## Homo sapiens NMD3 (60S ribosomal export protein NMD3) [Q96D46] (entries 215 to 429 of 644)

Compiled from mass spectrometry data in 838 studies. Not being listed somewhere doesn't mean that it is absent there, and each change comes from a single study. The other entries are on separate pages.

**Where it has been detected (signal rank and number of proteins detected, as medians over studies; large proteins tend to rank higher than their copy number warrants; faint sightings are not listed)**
KCNR cells — #2800 of 8700 (1 study)
prostate cancer organoids — #2500 of 7100 (1 study)
bladder cancer cell lines — #2100 of 4900 (1 study)
lung tumor — #2400 of 6600 (3 studies, 2200 to 3800)
Huh7 cells — #2600 of 7600 (7 studies, 940 to 3700)
HMy2.C1R cells — #2600 of 7700 (1 study)
QH cells — #1800 of 3500 (1 study)
NB4 cells — #2300 of 6000 (1 study)
LN-229 cells — #1600 of 2900 (1 study)
THP-1 cells — #2300 of 5900 (12 studies, middle half 2000 to 2900)
A549-hACE2 cells — #2500 of 6700 (1 study)
MM6 cells — #2300 of 5900 (1 study)
SK-N-BE(2) cells (Homo sapiens with Human alphaherpesvirus 3) — #2300 of 5600 (1 study)
SH-SY5Y cells — #2600 of 7500 (11 studies, middle half 2300 to 3500)
MOLM-13 cells — #2300 of 5800 (3 studies, 1700 to 2400)
HPAC cells — #2400 of 6100 (1 study)
A549-hACE2 cells (Homo sapiens with Severe acute respiratory syndrome coronavirus 2) — #2500 of 6700 (1 study)
NBL-S cells — #1900 of 3900 (1 study)
MM.1S cells — #2300 of 5600 (8 studies, middle half 2000 to 2400)
Panc 10.05 cells — #2300 of 5500 (1 study)
A549 cells (Homo sapiens with Influenza B virus) — #2200 of 5300 (1 study)
iPSC-derived neural cells — #2800 of 8300 (1 study)
BT-20 cells — #2800 of 8100 (1 study)
HUVEC — #2700 of 7500 (4 studies, 1800 to 3500)
ARPE-19 cells — #2800 of 8300 (1 study)
OMM2.5 cells — #1800 of 3400 (1 study)
MOLT-4 cells — #2300 of 5600 (2 studies, 2100 to 2500)
urothelial tumoroids — #1900 of 3800 (1 study)
mesenchymal stem cells — #2400 of 6300 (3 studies, 1900 to 2600)
NB1 cells — #2800 of 8300 (2 studies, 2700 to 3000)
A431/CCKBR cells — #1800 of 3500 (1 study)
HPAF-II cells — #1900 of 3800 (2 studies, 1800 to 2000)
EOL-1 cells — #2400 of 5900 (1 study)
WPMY-1 cells — #1700 of 3100 (1 study)
H460 cells — #2500 of 6500 (1 study)
intrahepatic cholangiocarcinoma cell lines — #1600 of 2700 (1 study)
Flp-In T-REx 293 cells — #2900 of 8300 (1 study)
LS174T cells — #2200 of 4700 (2 studies, 1600 to 2700)
SW1990 cells — #2600 of 7000 (1 study)
MUTZ-3 cells — #2100 of 4200 (1 study)
neuroblastoma cells — #2000 of 3800 (1 study)
fibroblasts (Homo sapiens with human cytomegalovirus) — #2600 of 6600 (1 study)
hematopoietic stem cells — #1900 of 3500 (1 study)
SKOV3-IP1 cells — #2500 of 6300 (1 study)
luminal progenitor cells — #2400 of 5800 (1 study)
SK-N-BE(2)-C cells — #2200 of 4700 (1 study)
RPE1 cells — #2300 of 5100 (2 studies, 1700 to 2900)
SK-MEL-239 cells — #2200 of 4700 (1 study)
K029A cells — #2600 of 6600 (1 study)
EBC-1 cells — #2700 of 7100 (1 study)
SU.86.86 cells — #2900 of 7900 (1 study)
U251 cells — #2600 of 6600 (2 studies, 2300 to 3000)
BT-474 cells — #2500 of 5800 (4 studies, 1100 to 2500)
NLF cells — #1900 of 3600 (1 study)
A549 cells (Homo sapiens with Severe acute respiratory syndrome coronavirus 2) — #2000 of 3600 (3 studies, 1500 to 2400)
TT cells — #2900 of 8100 (1 study)
mammary xenograft tumor (Homo sapiens with Mus musculus) — #2900 of 8100 (1 study)
Jurkat cells — #2700 of 6800 (11 studies, middle half 2300 to 3500)
umbilical vein endothelial cells — #2500 of 5900 (3 studies, 2500 to 3400)
SK-N-BE(2) cells — #2700 of 6600 (2 studies, 2500 to 2800)
HPB-ALL cells — #1900 of 3200 (1 study)
UMRC-2 cells — #1600 of 2400 (1 study)
NCI-H1650 cells — #1900 of 3300 (1 study)
NCI-H660 cells — #3200 of 9500 (1 study)
SCC13 cells — #2200 of 4400 (1 study)
brain endothelial cells — #3000 of 8500 (1 study)
MAST109 cells — #3100 of 8700 (1 study)
Ewing sarcoma cells — #2800 of 7300 (1 study)
aortic endothelial cells — #3100 of 8600 (1 study)
A1847 cells — #2200 of 4400 (1 study)
trophectoderm stem cells — #1800 of 3000 (1 study)
OE33 cells — #2300 of 4600 (2 studies, 2000 to 2500)
acute myeloid leukemia cells — #2200 of 4300 (1 study)
RCC4 cells — #2700 of 6300 (1 study)
1BR3-hTERT cells — #2900 of 7400 (1 study)
KM12SM cells — #2700 of 6700 (1 study)
OVCAR-8 cells — #2700 of 6300 (2 studies, 2300 to 3100)
pancreatic tumor — #3100 of 8200 (2 studies, 2600 to 3500)
KMS-34 cells — #2300 of 4700 (1 study)
92-1 cells — #1800 of 2900 (1 study)
BT-549 cells — #2800 of 7000 (3 studies, 1800 to 3200)
OPM-2 cells — #3100 of 8100 (1 study)
ovarian tumor — #2900 of 7300 (3 studies, 2300 to 3400)
HD-MB03 cells — #2200 of 4300 (2 studies, 2000 to 2500)
KM12C cells — #2800 of 6800 (1 study)
OCI-AML3 cells — #2200 of 4300 (3 studies, 1700 to 2800)
DAOY cells — #2600 of 5900 (2 studies, 2100 to 3100)
skin organoid epidermis — #2900 of 7100 (1 study)
hippocampal graft (Homo sapiens with Mus musculus) — #3000 of 7600 (1 study)
SW48 cells — #2000 of 3400 (1 study)
neural progenitor cells — #2900 of 7300 (3 studies, 2700 to 3100)
endothelial cells — #2300 of 4300 (1 study)
SW480 and SW620 cells — #2100 of 3700 (1 study)
articular chondrocytes — #2900 of 7200 (1 study)
LP-1 cells — #3100 of 8100 (1 study)
gastric cancer cell lines — #3000 of 7500 (1 study)
SNU-387 cells — #2700 of 6300 (2 studies, 1900 to 3600)
synovial membrane — #2900 of 7000 (1 study)
iPS cells — #2100 of 3800 (4 studies, 1700 to 3200)
LNCaP AI cells — #2900 of 6700 (1 study)
induced neurons — #3000 of 7600 (3 studies, 2400 to 4200)
telencephalic organoids — #2700 of 5900 (1 study)
placenta barrier model — #2900 of 7000 (1 study)
AMO-1 cells — #2500 of 5300 (1 study)
THP-1 macrophages (Homo sapiens with Vaccinia virus) — #3000 of 7200 (1 study)
iPSC-derived astrocytes — #2900 of 6900 (3 studies, 2700 to 3300)
lung endothelial cells — #3200 of 8500 (1 study)
OVSAHO cells — #2500 of 5000 (1 study)
lentoid bodies — #3300 of 8700 (1 study)
organotypic epidermis — #2900 of 6700 (1 study)
imBMEP-A cells — #2100 of 3500 (1 study)
pericytes — #2900 of 6500 (1 study)
SW1463 cells — #3300 of 8600 (1 study)
A673 cells — #2700 of 5900 (2 studies, 2100 to 3300)
iPSC-derived midbrain progenitor cells — #2900 of 6700 (1 study)
blood outgrowth endothelial cells — #3200 of 8300 (1 study)
skeletal muscle fibers — #2000 of 3200 (1 study)
Mast97 cells — #3300 of 8700 (1 study)
SK-N-SH cells (Homo sapiens with Severe acute respiratory syndrome coronavirus 2) — #2400 of 4600 (1 study)
kidney endothelial cells — #3300 of 8500 (1 study)
LGG275 astrocytoma cells — #2600 of 5300 (1 study)
MRC-5 cells — #2100 of 3500 (1 study)
RD cells — #3100 of 7700 (2 studies, 3100 to 3200)
IMR-32 cells — #2000 of 3200 (1 study)
intestinal epithelial cell monolayers — #2700 of 5500 (1 study)
Huh7 cells (Homo sapiens with MERS coronavirus) — #3000 of 6900 (1 study)
aortic smooth muscle cells — #2600 of 5300 (1 study)
Huh7 cells (Homo sapiens with SARS coronavirus) — #2900 of 6500 (1 study)
glioma stem cells — #3000 of 7000 (3 studies, 2000 to 3700)
LNCaP cells — #2900 of 6300 (5 studies, 2200 to 3700)
cardiac endothelial cells — #3300 of 8400 (1 study)
KGN cells — #2300 of 4100 (3 studies, 2300 to 3000)
coronary artery endothelial cells — #2500 of 4800 (2 studies, 2500 to 2600)
stem cell-derived cerebral organoids — #2700 of 5600 (1 study)
pleura — #2700 of 5500 (1 study)
SET-2 cells — #2800 of 5900 (1 study)
Patu-T cells — #1900 of 2800 (1 study)
AC16 cells — #3000 of 6500 (2 studies, 2300 to 3600)
HFF-1 cells — #3100 of 7200 (2 studies, 3100 to 3200)
UPMD2 cells — #2100 of 3200 (1 study)
THP-1 cells (Homo sapiens with Semliki Forest virus) — #2600 of 4900 (1 study)
naive pluripotent stem cells — #2400 of 4300 (1 study)
SUP-T1 cells — #2100 of 3100 (1 study)
LX-2 cells — #3200 of 7300 (2 studies, 2800 to 3500)
ML-2 cells — #2800 of 5800 (1 study)
HepG2 cells — #3100 of 7000 (16 studies, middle half 2800 to 3400)
DKFZ-BT40 cells — #2800 of 5600 (1 study)
differentiated neural progenitor cells — #2900 of 5900 (1 study)
SEM cells — #3400 of 8100 (1 study)
colorectal adenoma — #2900 of 6300 (2 studies, 2600 to 3300)
dental pulp stem cells — #2500 of 4400 (1 study)
EGI-1 cells — #2800 of 5800 (1 study)
OKF6/TERT1 cells — #2400 of 4100 (1 study)
neural stem cells — #3500 of 8400 (2 studies, 3400 to 3500)
cholangiocytes — #3300 of 7500 (1 study)
A549-ACE2 cells (Homo sapiens with Severe acute respiratory syndrome-related coronavirus) — #2900 of 5700 (1 study)
endothelial colony forming cells — #3500 of 8300 (1 study)
metastatic pancreatic ductal adenocarcinoma tumor — #3200 of 7000 (1 study)
Flp-In 293 cells — #3300 of 7700 (1 study)
dermal fibroblasts — #2900 of 5800 (6 studies, 1700 to 3900)
HEK293 Flp-In cells — #3500 of 8400 (1 study)
THP-1 macrophages — #2800 of 5500 (6 studies, 2000 to 3800)
liver endothelial cells — #3500 of 8400 (1 study)
blood platelets — #2500 of 4100 (1 study)
pericytes (Homo sapiens with Severe acute respiratory syndrome coronavirus 2) — #3100 of 6500 (1 study)
pericytes (Homo sapiens with Human immunodeficiency virus 1 with Severe acute respiratory syndrome coronavirus 2) — #3100 of 6500 (1 study)
SeAx cells — #2300 of 3500 (1 study)
Capan-2 cells — #2700 of 4900 (1 study)
CD34+ hematopoietic stem/progenitor cells — #3200 of 7000 (1 study)
urinary bladder — #2600 of 4600 (1 study)
colorectal cancer organoids — #3100 of 6300 (2 studies, 2600 to 3500)
skin fibroblasts — #2600 of 4500 (5 studies, 1600 to 4600)
primary hepatocytes — #2900 of 5400 (2 studies, 2700 to 3000)
22Rv1 cells — #2900 of 5600 (6 studies, 2000 to 3900)
HMC3 cells — #3500 of 8100 (2 studies, 2300 to 4800)
peripheral blood mononuclear cells — #3100 of 6300 (3 studies, 3000 to 4000)
meibomian gland carcinoma cells — #2400 of 3800 (1 study)
lung — #3900 of 9800 (2 studies, 3100 to 4600)
Ewing sarcoma xenograft tumors (Homo sapiens with Mus musculus) — #2900 of 5600 (1 study)
leukemic stem/progenitor cells — #3500 of 7800 (1 study)
testis — #3000 of 5700 (1 study)
liver sinusoidal endothelial cells — #3300 of 6800 (1 study)
HEL cells — #2900 of 5500 (1 study)
HCT-15 cells — #3000 of 5900 (2 studies, 2100 to 3900)
trophoblast stem cells — #2900 of 5200 (2 studies, 2200 to 3500)
iPSC-derived myoblasts — #3000 of 5700 (1 study)
AGS cells — #2900 of 5300 (3 studies, 2600 to 3300)
heart left ventricle — #3300 of 6800 (2 studies, 2900 to 3700)
Merkel cell carcinoma xenograft tumor (Homo sapiens with Mus musculus) — #4100 of 11000 (1 study)
tumor — #3200 of 6200 (1 study)
transplanted colon organoids — #2700 of 4700 (1 study)
left ventricle — #3200 of 6200 (3 studies, 2700 to 3800)
esophagus — #3100 of 6000 (1 study)
pluripotent stem cells — #3000 of 5600 (1 study)
H4 neuroglioma cells — #2400 of 3500 (1 study)
MEG-01 cells — #3400 of 7300 (2 studies, 3400 to 3500)
dermal lymphatic endothelial cells — #2700 of 4600 (1 study)
Huh7 xenograft tumor (Homo sapiens with Mus musculus) — #2700 of 4400 (1 study)
kidney tubulointerstitium — #3400 of 6800 (1 study)
COR-L24 cells — #3800 of 8500 (1 study)
mobilized peripheral blood CD34+ cells — #3700 of 8300 (1 study)
skeletal muscle myotubes — #2400 of 3600 (1 study)
limbal epithelial stem cells — #2600 of 4100 (1 study)
NCI-H2030 cells — #3100 of 5600 (2 studies, 2900 to 3200)
PEO1 cells — #3200 of 6300 (1 study)
cortical organoids — #3200 of 6100 (1 study)
HLE-B3 cells — #2800 of 4600 (1 study)
iPSC-derived macrophages — #3500 of 7200 (2 studies, 3300 to 3600)
iPSC-derived cardiomyocytes — #3300 of 6400 (4 studies, 2500 to 4400)
intestinal organoid monolayers (Homo sapiens with microbial community) — #3300 of 6300 (1 study)
IGROV1 cells — #3000 of 5200 (1 study)
thoracic aorta — #3400 of 6800 (1 study)
iPSC-derived microglia — #3400 of 6700 (2 studies, 3100 to 3700)
patient-derived glioblastoma cells — #2700 of 4100 (1 study)
brain microvascular endothelial cells — #3000 of 5100 (4 studies, 1800 to 3100)